## Asn-Asn

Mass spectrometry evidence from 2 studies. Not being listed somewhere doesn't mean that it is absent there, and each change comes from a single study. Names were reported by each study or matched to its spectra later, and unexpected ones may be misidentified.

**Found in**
- jejunum lumen (Homo sapiens) | 1 study
- intestinal lumen (Homo sapiens) | 1 study
- stool (Homo sapiens) | 1 study